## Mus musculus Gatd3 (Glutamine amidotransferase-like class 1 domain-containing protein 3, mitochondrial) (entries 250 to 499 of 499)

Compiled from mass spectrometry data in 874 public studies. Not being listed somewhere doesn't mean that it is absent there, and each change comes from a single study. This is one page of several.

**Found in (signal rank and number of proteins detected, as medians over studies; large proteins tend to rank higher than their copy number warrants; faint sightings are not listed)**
- ileum [rank 1600 of 6100 (1 study)]
- lymph node fibroblastic reticular cells [rank 1100 of 2800 (1 study)]
- pericytes [rank 1400 of 5000 (1 study)]
- pulmonary artery smooth muscle cells [rank 960 of 2200 (1 study)]
- round spermatids [rank 1600 of 6100 (2 studies, 1400 to 1800)]
- AML12 cells [rank 1300 of 4100 (3 studies, 810 to 1900)]
- bone marrow-derived macrophages (Mus musculus with Mycobacterium avium) [rank 950 of 2100 (1 study)]
- podocytes [rank 1500 of 5500 (2 studies, 460 to 2600)]
- spermatogonia [rank 1600 of 5900 (2 studies, 1400 to 1800)]
- hematopoietic stem cells [rank 810 of 1500 (3 studies, 770 to 1100)]
- inhibitory forebrain neurons [rank 1300 of 3800 (1 study)]
- C2C12 cells [rank 1600 of 6100 (2 studies, 1600 to 1700)]
- jejunum [rank 1600 of 5400 (3 studies, 710 to 2100)]
- hippocampal slice culture [rank 890 of 1800 (1 study)]
- leukemia stem cells [rank 1700 of 6100 (2 studies, 1200 to 2100)]
- LM3 cells [rank 1600 of 5800 (1 study)]
- cancer-associated fibroblasts [rank 1600 of 5500 (1 study)]
- Paneth cells [rank 1500 of 4600 (1 study)]
- RAW264.7 cells (Mus musculus with Streptococcus suis) [rank 1200 of 2800 (1 study)]
- cone photoreceptors [rank 730 of 1100 (1 study)]
- embryo [rank 1600 of 5400 (2 studies, 940 to 2300)]
- lung tumor [rank 1600 of 5000 (2 studies, 1100 to 2000)]
- NCU10K cells [rank 1300 of 3600 (1 study)]
- NIH-3T3 cells [rank 1600 of 5300 (6 studies, 1400 to 2900)]
- colon secretory progenitor cells [rank 750 of 1100 (1 study)]
- kidney medullary cells [rank 1500 of 4200 (1 study)]
- mammary xenograft tumor (Homo sapiens with Mus musculus) [rank 2000 of 8100 (1 study)]
- T-cell blasts [rank 1500 of 4100 (1 study)]
- cortical astrocytes [rank 1400 of 3900 (2 studies, 710 to 2100)]
- skin fibroblasts [rank 1700 of 5400 (1 study)]
- MEF cells [rank 1700 of 5100 (1 study)]
- primary myoblasts [rank 1700 of 5000 (2 studies, 1300 to 2200)]
- bone marrow monocytes [rank 1600 of 4100 (1 study)]
- NSC-34 cells [rank 2000 of 6300 (1 study)]
- neural stem cells [rank 2000 of 6500 (2 studies, 780 to 3200)]
- urine [rank 1100 of 2000 (1 study)]
- cerebral microvessels [rank 1200 of 2300 (1 study)]
- Hepa 1-6 cells [rank 2200 of 7800 (1 study)]
- embryonic fibroblasts [rank 1800 of 4800 (24 studies, middle half 1200 to 2500)]
- colonic mucus [rank 1000 of 1500 (1 study)]
- granulosa cells [rank 1500 of 3200 (1 study)]
- lymph node T cells [rank 2200 of 7000 (1 study)]
- cortical neurons (Mus musculus with West Nile virus) [rank 1900 of 4800 (1 study)]
- bone marrow pro/pre-B cells [rank 1700 of 4200 (1 study)]
- CGR8 cells [rank 2100 of 6000 (1 study)]
- tenocytes [rank 2100 of 6200 (1 study)]
- 3T3-L1 adipocytes [rank 1500 of 3000 (1 study)]
- B16 cells [rank 2000 of 5600 (1 study)]
- retinal progenitor cells [rank 1900 of 4700 (1 study)]
- cytotoxic T cells [rank 2200 of 6600 (5 studies, 1400 to 2800)]
- MutuDC cells [rank 2300 of 6400 (1 study)]
- embryonic stem cells [rank 2000 of 5000 (23 studies, middle half 1600 to 2400)]
- anterior presomitic mesoderm [rank 2500 of 7500 (1 study)]
- Hoxb8 progenitor cells [rank 2000 of 4800 (1 study)]
- TtT/GF cells [rank 1300 of 2000 (1 study)]
- saliva [rank 1500 of 2700 (1 study)]
- liver endothelial cells [rank 1900 of 4100 (1 study)]
- muscle stem cells [rank 2200 of 5900 (2 studies, 730 to 3800)]
- iKras PDAC cells [rank 2300 of 5100 (1 study)]
- somites [rank 2800 of 7500 (1 study)]
- pancreatic ductal adenocarcinoma xenograft (Homo sapiens with Mus musculus) [rank 1700 of 2800 (1 study)]
- E0771 cells [rank 2500 of 6000 (1 study)]
- posterior presomitic mesoderm [rank 2900 of 7400 (1 study)]
- Th17 cells [rank 2300 of 4600 (2 studies, 1600 to 2900)]
- immortalized macrophages [rank 2100 of 3400 (2 studies, 770 to 3400)]
- LLC cells [rank 2600 of 5500 (1 study)]
- Hoxb8-derived neutrophils [rank 2200 of 3900 (1 study)]
- lung adenocarcinoma cells [rank 2700 of 5500 (1 study)]
- synovial fluid cells [rank 2000 of 3100 (1 study)]
- bone marrow neutrophils [rank 2300 of 4000 (3 studies, 930 to 2400)]
- N9 microglia [rank 3000 of 6300 (1 study)]
- head [rank 2900 of 5800 (1 study)]
- colon (Mus musculus with Citrobacter rodentium) [rank 2700 of 4700 (1 study)]
- neocortex [rank 2900 of 5100 (1 study)]
- gastruloids [rank 3100 of 5000 (1 study)]
- Th2 cells [rank 4300 of 7200 (2 studies, 3900 to 4800)]
- MH22a cells [rank 4300 of 6300 (1 study)]
- bone marrow inflammatory monocytes [rank 4700 of 6700 (1 study)]

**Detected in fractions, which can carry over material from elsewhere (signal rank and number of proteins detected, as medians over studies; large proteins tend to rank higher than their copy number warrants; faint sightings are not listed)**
- kidney, nuclear extract [rank 95 of 7200 (1 study)]
- striatum, synaptosomes [rank 130 of 7800 (1 study)]
- brown adipocytes, mitochondria [rank 100 of 3200 (1 study)]
- kidney, mitochondria [rank 62 of 1100 (2 studies, 54 to 70)]
- liver, nuclear extract [rank 180 of 6500 (1 study)]
- lung, soluble fraction [rank 98 of 1900 (1 study)]
- skeletal muscle, mitochondria [rank 64 of 680 (2 studies, 46 to 83)]
- heart, mitochondria [rank 75 of 890 (15 studies, middle half 51 to 110)]
- brain, mitochondria [rank 130 of 2400 (3 studies, 75 to 280)]
- heart, membranes [rank 180 of 3800 (2 studies, 130 to 230)]
- liver, mitochondria [rank 120 of 1500 (8 studies, middle half 110 to 180)]
- heart, decellularized extracellular matrix [rank 160 of 2600 (1 study)]
- gastrocnemius muscle, soluble fraction [rank 210 of 4300 (1 study)]
- brain microvessels, microvascular fragments [rank 310 of 9100 (1 study)]
- brown adipose tissue, mitochondria [rank 110 of 1100 (7 studies, 48 to 170)]
- striatum, synaptic mitochondria [rank 110 of 1000 (1 study)]
- inferior colliculus, synaptosome-enriched P2 fraction [rank 240 of 4700 (1 study)]
- cerebral cortex, synaptosomes [rank 290 of 6400 (2 studies, 230 to 350)]
- synaptosomes [rank 180 of 2300 (2 studies, 170 to 180)]
- skeletal muscle, cytosol [rank 150 of 1500 (1 study)]
- liver, cytoplasm [rank 340 of 6600 (1 study)]
- heart left ventricle, soluble fraction [rank 260 of 3800 (1 study)]
- lung, nuclear extract [rank 360 of 7400 (1 study)]
- hepatic stellate cells, membranes [rank 260 of 3900 (1 study)]
- cerebral cortex, synaptoneurosomes [rank 320 of 5500 (2 studies, 140 to 500)]
- kidney tubular epithelial cells, mitochondria [rank 160 of 1400 (1 study)]
- bone marrow, membranes [rank 410 of 8500 (1 study)]
- skeletal muscle, soluble fraction [rank 260 of 3100 (1 study)]
- prefrontal cortex, synaptic membranes [rank 260 of 3100 (1 study)]
- brain and spinal cord, myelin [rank 320 of 4400 (1 study)]
- brain, synaptoneurosomes [rank 340 of 4300 (1 study)]
- hippocampus, synaptosomes [rank 330 of 3900 (6 studies, 180 to 820)]
- cerebellum, synaptic membranes [rank 310 of 3000 (1 study)]
- hippocampus, cytosol [rank 500 of 7800 (1 study)]
- triceps brachii muscle, soluble fraction [rank 160 of 720 (1 study)]
- primary hepatocytes, insoluble fraction [rank 290 of 2200 (1 study)]
- cortical neuron soma, soma [rank 480 of 5800 (1 study)]
- striatum, crude synaptosomes [rank 190 of 830 (1 study)]
- hippocampus, synaptic membranes [rank 360 of 2900 (1 study)]
- small intestinal epithelial cells, membranes [rank 540 of 6400 (1 study)]
- brain, synaptosomes [rank 290 of 1800 (1 study)]
- cerebellar neurons, axons [rank 240 of 1100 (1 study)]
- cerebral cortex, synaptic membranes [rank 240 of 1100 (1 study)]
- lung, insoluble fraction [rank 330 of 2000 (1 study)]
- gonadal white adipocytes, culture medium [rank 610 of 6900 (1 study)]
- hippocampus, P2 membrane fraction [rank 410 of 2900 (1 study)]
- hippocampus, soluble fraction [rank 300 of 1500 (1 study)]
- retina photoreceptor segments, photoreceptor segments [rank 430 of 3000 (1 study)]
- frontal cortex, synaptosomes [rank 430 of 3000 (1 study)]
- retina, membranes [rank 520 of 4200 (1 study)]
- striatum, synaptic membranes [rank 420 of 2700 (2 studies, 250 to 580)]
- liver, membranes [rank 490 of 3500 (1 study)]
- cerebral cortex, cytosol [rank 800 of 8200 (1 study)]
- RAW264.7 cells, phagosomes [rank 480 of 2800 (1 study)]
- cortical neuron neurites, neurites [rank 640 of 4500 (1 study)]
- skeletal muscle, insoluble fraction [rank 420 of 1800 (1 study)]
- kidney, extracted fraction [rank 500 of 2300 (1 study)]
- striatum synaptosomes, synaptosomes [rank 530 of 2500 (1 study)]
- forebrain, integral membranes [rank 520 of 1900 (1 study)]
- mesothelial cells, membranes [rank 920 of 6000 (1 study)]
- retina outer nuclear layer, outer nuclear layer [rank 680 of 3200 (1 study)]
- brain, nucleus [rank 720 of 3100 (1 study)]
- tail tendon, soluble fraction [rank 680 of 2600 (1 study)]
- hippocampus, FACS-sorted mossy fiber synaptosomes [rank 680 of 2400 (1 study)]
- primary myoblasts, cytoplasm [rank 860 of 3800 (1 study)]
- brain, synaptic vesicles [rank 920 of 3100 (1 study)]
- embryonic fibroblasts, membranes [rank 1000 of 3700 (1 study)]
- stem cells, chromatin [rank 1100 of 4300 (1 study)]
- spinal cord, insoluble fraction [rank 1100 of 3800 (1 study)]
- brain, membranes [rank 1100 of 3900 (3 studies, 410 to 1200)]
- C2C12 cells, cytoplasm [rank 1600 of 6900 (1 study)]
- small intestinal epithelial cells, cytosol [rank 1500 of 4900 (1 study)]

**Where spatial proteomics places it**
- mitochondrion [cortical neurons, primary neurons, liver, E14TG2a cells, RAW264.7 cells]

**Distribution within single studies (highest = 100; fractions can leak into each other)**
- heart mitochondria 100, brown adipose tissue mitochondria 63, kidney mitochondria 44, liver mitochondria 34
- right ventricle 100, left ventricle 95, right atrium 39, left atrium 34
- heart 100, kidney 55, liver 47, telencephalon 38, down to spleen 29
- kidney 100, lung 10, spleen 4, thymus 2
- microglia 100, cultured microglia 56, BV-2 cells 28
- heart 100, skeletal muscle 28, kidney 23, brain 17, down to spleen 3
- fractions of 4T1 cells: blebbisomes 100, motile vesicles 79, 2800 g pellet 46, large extracellular vesicles 15, down to small extracellular vesicles 7

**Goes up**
- secreted proteins in concentrated culture supernatant of mouse 9091 pancreatic cancer cells; trametinib plus nintedanib (3 days) vs untreated: 1.7× (n=3)
- secreted proteins in concentrated culture supernatant of mouse 9091 pancreatic cancer cells; trametinib plus nintedanib (7 days) vs untreated: 2.8× (n=3)
- primary B cells from mouse lymph nodes, activated in culture; rapamycin vs no rapamycin, both with anti-IgM + anti-CD40 + IL-4: 1.7× (n=3)
- brain of C57BL/6J mice; 4 weeks vs 1 week of age: 3.3× (n=9)
- brown adipose tissue of mice; 12 weeks high-fat diet vs chow diet, in wild type: 1.4× (n=4)
- C2C12 mouse myoblast cells; Zbed6 knockout vs wild type: 1.7×
- cultured mouse cells with wild-type ZNG1; Beng50 vs untreated, wild-type cells: 2.2× (n=4)
- kidney of C57BL/6J mice; 4 weeks vs 1 week of age: 3.2× (n=10)
- liver of male C57BL/6 mice; NPLC0393 vs no NPLC0393, both with CCl4: 1.4× (n=3)
- liver of mice on Western diet; UCP1/SUCNR1 double knockout vs UCP1 knockout, both on Western diet: 1.3×
- liver tissue of adult male C57BL/6N mice on a high-fat diet; IMT vs vehicle, both on a high-fat diet: 1.6× (n=3)
- liver of C57BL/6J mice; 4 weeks vs 1 week of age: 1.7× (n=10)
- oocytes isolated from mouse ovaries; postnatal day 5 vs day 2: 1.5× (n=6)
- oocytes isolated from mouse ovaries; postnatal day 15 vs day 10: 1.7× (n=6)
- primary hepatocytes isolated from liver of adult male C57BL/6NTac mice and 2D-cultured vs liver of adult male C57BL/6NTac mice; 24 h 2D culture of primary hepatocytes vs whole liver: 2.4× (n=8)
- subcutaneous white adipose tissue of male C57BL/6J mice; cold (5 °C) vs thermoneutral (30 °C), 3 weeks: 2.5× (n=5)

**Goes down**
- 3T3-L1 adipocytes differentiated in culture; Lactobacillus reuteri lysate vs untreated, day 8 of differentiation: 1.8× (n=4)
- aorta of Ldlr-deficient mice; high-fat diet vs regular chow diet, 6 months: 2× (n=4)
- primary B cells from mouse lymph nodes, activated in culture; LPS + IL-4 stimulation vs naive: 2.4× (n=3)
- primary B cells from mouse lymph nodes; activated vs naive: 2.5× (n=3)
- CD19+ B cells sorted from lymph nodes of adult C57BL/6 mice; LPS and IL-4 (24 h) vs naive: 1.9× (n=3)
- B cells purified from lymph nodes of adult C57BL/6 mice; anti-CD40 + IL-4 (40 h) vs naive: 2.2× (n=3)
- B cells purified from lymph nodes of adult C57BL/6 mice; anti-IgM (40 h) vs naive: 2.3× (n=3)
- B cells purified from lymph nodes of adult C57BL/6 mice; anti-IgM + anti-CD40 (40 h) vs naive: 3.1× (n=3)
- B cells purified from lymph nodes of adult C57BL/6 mice; anti-IgM + anti-CD40 + IL-4 (40 h) vs naive: 3.5× (n=3)
- B cells purified from lymph nodes of adult C57BL/6 mice; anti-IgM + IL-4 (40 h) vs naive: 3.4× (n=3)
- CD8+ T cells from wild-type mice; CD3/CD28 stimulation for 48 h vs not stimulated, Foxk1 knockout: 2.6× (n=4)
- cochleae of male BALB/c mice vs cochleae of adult male BALB/c mice; neonatal vs normal-hearing adult: 2.8× (n=3)
- decellularized extracellular matrix of colon from mice; DSS colitis day 80 vs healthy: 2.2× (n=5)
- EpCAM+ colonic epithelial cells sorted from distal colon of C57BL/6 mice; wild-type C. rodentium-attached cells (6 dpi) vs uninfected: 1.8× (n=3)
- EpCAM+ colonic epithelial cells sorted from distal colon of C57BL/6 mice; CRM12 C. rodentium-attached cells (6 dpi) vs uninfected: 1.5× (n=3)
- in vitro activated cytotoxic T lymphocytes from mouse, maintained in IL-2; Usp30 knockout vs wild type, IL-2 maintained: 4.1× (n=4)
- in vitro activated cytotoxic T lymphocytes from mouse, maintained in IL-2; Usp30 knockout vs wild type, both restimulated with anti-CD3 for 4.5 h: 3.7× (n=4)
- in vitro activated cytotoxic T lymphocytes from mouse, maintained in IL-2; Usp30 knockout vs wild type, both restimulated with anti-CD3 for 4.5 h plus cycloheximide: 4× (n=4)
- epididymal visceral white adipose tissue of mice; 8 weeks high-fat diet vs 8 weeks regular chow: 2.9× (n=5)
- epididymal visceral white adipose tissue of mice; 4 weeks high-fat diet then 4 weeks chow vs 8 weeks regular chow: 2.5× (n=5)
- cranial motor neurons induced from mouse embryonic stem cells; cyclopiazonic acid (36 h) vs untreated: 1.4× (n=2)
- hearts of 26-day-old Bud23 fl/fl mice; Bud23 knockout (Mck-Cre) vs Cre-negative littermate control: 1.9× (n=3)
- heart tissue of mice; heterozygous Chchd10 mutant knock-in vs wild type: 1.4× (n=4)
- Percoll-purified mitochondria from hearts of mice; Mterf4 knockout vs control: 1.9× (n=4)
- heart tissue of mice; Barth syndrome model vs wild type, both given solvent: 2.5× (n=3)
- heart of mice fed regular chow or nicotinamide riboside chow; Taz knockout vs wild type, both on regular chow: 2× (n=6)
- immortalized bone-marrow-derived macrophages from mice; extracellular Kdo2-lipid A (1 ng/mL, 24 h) vs untreated: 1.7× (n=3)
- immortalized bone-marrow-derived macrophages from mice; Pam3CSK4 priming then transfected Kdo2-lipid A vs untreated: 2.6× (n=3)
- immortalized bone-marrow-derived macrophages from mice; Pam3CSK4 priming then transfected lipid IVa vs untreated: 8.2× (n=3)
- intestinal epithelial cells isolated from the colon of mice; wild-type Citrobacter rodentium infection vs uninfected: 1.5× (n=2)
- kidney of adult mice; unilateral ureteral obstruction vs sham operation: 3.6× (n=5)
- liver of 1-year-old mice; Fbxl4 knockout vs wild type: 1.4× (n=3)
- liver of male C57BL/6 mice; CCl4 vs olive oil control: 1.4× (n=3)
- livers of adult female mice after 24 h fasting; hepatocyte Tsc1 knockout with RagA GTP vs wild type: 1.4× (n=4)
- cytoplasmic fraction of livers from 3-month-old C57BL/6 mice; hepatocyte-specific Atg7 knockout vs control: 1.6×
- lung tissue of mice; bleomycin-induced fibrosis at day 28 vs healthy day 0: 1.5× (n=4)
- mouse MBEC4 brain microvascular endothelial cells; low arginine vs normal arginine medium, both with GCN2iB: 1.6× (n=3)
- oocyte-like cells (mini-oocytes) induced in culture from mouse embryonic stem cells vs fully grown oocytes collected from ovaries of mice; 4F mini-oocytes (day 21) vs in vivo fully grown oocytes: 1.6× (n=3)
- oocyte-like cells (mini-oocytes) induced in culture from mouse embryonic stem cells vs fully grown oocytes collected from ovaries of mice; 8F mini-oocytes (day 21) vs in vivo fully grown oocytes: 1.8× (n=3)
- purified monocytic myeloid-derived suppressor cells differentiated ex vivo from bone marrow of C57BL/6 mice vs ex vivo differentiated bone marrow-derived myeloid cells of C57BL/6 mice cultured in B16F0-MCSF conditioned medium; monocytic MDSC vs TAM: 7.7× (n=3)
- naive CD4+ T cells purified from spleens of mice; 24 h activation with anti-CD3/CD28 vs resting, young mice: 2.1× (n=3)
- right ventricle of mice; Pkp2 conditional knockout vs control: 1.6× (n=5)
- right ventricle of adult mice; high-fat diet, L-NAME and chronic hypoxia vs standard chow diet: 1.7× (n=4)
- flow-sorted splenic CD4+ T cells from Plasmodium chabaudi-infected mice at day 6 of infection; activated (CD11a-positive) vs control (CD11a-negative) CD4+ T cells, in wild-type mice: 2.5× (n=3)

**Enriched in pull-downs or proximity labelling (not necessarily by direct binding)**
- APEX2 proximity-labelling streptavidin pull-downs from mouse C2C12 myoblasts; Twinkle-APEX2 vs empty vector: quantified only in Twinkle-APEX2 (n=3)
- APEX2 proximity-labelling streptavidin pull-downs from mouse C2C12 myoblasts; Twinkle-K320E-APEX2 vs empty vector: quantified only in K320E-APEX2 (n=3)
- anti-mCherry immunoprecipitates from lentivirally transduced primary cortical neurons of mouse embryos cultured in vitro; β17-mCherry pull-down vs mCherry alone: 2.1× (n=4)
- EU-RNA click-chemistry pull-downs from mouse embryonic stem cells; EU-labelled vs no-EU control, 2 h of NANOG degradation: quantified only in EU 2 h (n=3)
- EU-RNA click-chemistry pull-downs from mouse embryonic stem cells; EU-labelled vs no-EU control, 6 h of NANOG degradation: quantified only in EU 6 h (n=3)
- acyl-biotin exchange pull-downs from immortalized mouse bone marrow-derived macrophages; hydroxylamine-treated vs no-hydroxylamine control, LPS-stimulated cells: 2.9× (n=3)
- antibody-guided proximity-labeling pull-downs from mouse RAW264.7 macrophage cells; SSBP1 antibody vs PABPC1 antibody: 3.3× (n=3)

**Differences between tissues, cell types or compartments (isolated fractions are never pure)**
- extracellular vesicles from mouse 4T1 breast cancer cells; MoVes vs small EVs: 13× higher (n=3)
- extracellular vesicles from mouse 4T1 breast cancer cells; MoVes vs large EVs: 4.6× higher (n=3)
- Mus musculus; brain capillary fraction vs whole brain lysate: 1.5× higher (n=4)
- Mus musculus; GFP-positive interneurons vs GFP-negative cells, both from sham mice: 1.9× lower (n=6)
- Mus musculus; GFP-positive interneurons vs GFP-negative cells, both sham: 2.6× lower (n=6)
- Mus musculus mitochondria; heart vs brown adipose tissue: 1.7× higher (n=5)
- Mus musculus; heart vs skeletal muscle: 2.6× higher (n=4)
- Mus musculus; kidney vs brain: 1.6× higher (n=2)
- Mus musculus nuclear extract; kidney vs liver, ZT7: 2× higher (n=3)
- Mus musculus; abscess vs cortex, 4 days post infection: 2.4× lower (n=3)
- Mus musculus; abscess vs cortex, 10 days post infection: 9.4× lower (n=2)
- heart tissue of mice; left atrium vs left ventricle: 2.8× lower (n=3)
- Mus musculus mitochondria; liver vs heart: 3× lower (n=5)
- Mus musculus; lung vs kidney: 12× lower (n=3)
- Mus musculus nuclear extract; lung vs liver, ZT7: 1.7× lower (n=3)
- Mus musculus nuclear extract; lung vs liver, ZT10: 3.4× lower (n=3)
- mouse neural stem cells; nucleus vs whole cell input: 1.7× lower (n=4)
- Mus musculus; sorted mast cells vs total peritoneal exudate cells: 2.1× higher (n=6)
- Mus musculus; pDC vs cDC1: 1.5× higher (n=4)
- Mus musculus; pDC vs cDC2: 3.1× higher (n=4)
- Mus musculus; outer nuclear layer vs photoreceptor segments, in control mice: 2× lower (n=6)
- heart tissue of mice; right atrium vs right ventricle: 2.6× lower (n=3)
- Mus musculus T-cell blasts; TIS vs parental cell lysate: 4.2× higher (n=3)
- Mus musculus T-cell blasts; exosomes vs parental cell lysate: 2.9× lower (n=3)
- Mus musculus; thymus vs spleen: 2× lower (n=3)